# PS 42:4

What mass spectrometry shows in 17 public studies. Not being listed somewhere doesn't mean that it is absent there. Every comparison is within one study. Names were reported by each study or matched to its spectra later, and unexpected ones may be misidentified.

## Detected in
- cerebral cortex (Mus musculus) — 3 studies
- sciatic nerve (Mus musculus) — 2 studies
- liver (Mus musculus) — 2 studies
- basal ganglia (Mus musculus) — 2 studies
- cerebellum (Mus musculus) — 2 studies
- hippocampus (Mus musculus) — 2 studies
- hypothalamus (Mus musculus) — 2 studies
- medulla (Mus musculus) — 2 studies
- midbrain (Mus musculus) — 2 studies
- olfactory bulb (Mus musculus) — 2 studies
- pons (Mus musculus) — 2 studies
- thalamus (Mus musculus) — 2 studies
- leaf (Arabidopsis thaliana) — 1 study
- root (Arabidopsis thaliana) — 1 study
- BT-549 cells (Homo sapiens) — 1 study
- hepatocytes (Homo sapiens) — 1 study
- frontal cortex (Homo sapiens) — 1 study
- RCC4 cells (Homo sapiens) — 1 study
- testis (Mus musculus) — 1 study
- kidney (Mus musculus) — 1 study
- blood plasma (Mus musculus) — 1 study
- retina (Mus musculus) — 1 study
- dorsal root ganglion (Mus musculus) — 1 study
- epididymal adipose tissue (Mus musculus) — 1 study
- skeletal muscle (Mus musculus) — 1 study
- RAW264.7 cells (Mus musculus) — 1 study
- entorhinal cortex (Mus musculus) — 1 study
- primary visual cortex (Mus musculus) — 1 study
- lung airways (Mus musculus) — 1 study
- heart (Mus musculus) — 1 study

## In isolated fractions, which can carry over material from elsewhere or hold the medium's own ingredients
- RAW264.7 cells, dense microsomes (Mus musculus) — 1 study
- RAW264.7 cells, mitochondria (Mus musculus) — 1 study
- RAW264.7 cells, nucleus (Mus musculus) — 1 study
- RAW264.7 cells, plasma membrane (Mus musculus) — 1 study

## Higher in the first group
- Fads2 knockout vs wild type — testis of 8-10 week old male C57BL/6J mice — 3.1× (n=3)

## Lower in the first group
- fatty acid-enriched medium vs untreated — cultured primary human hepatocytes — 1.7× (n=4)
- ozone vs filtered air, saline-sensitized — microdissected lung airways of adult male BALB/c mice — 1.8× (n=8)

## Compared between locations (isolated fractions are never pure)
- olfactory bulb vs cerebral cortex — brain regions of 92-week-old wild-type C57BL/6N mice — 1.6× higher (n=15)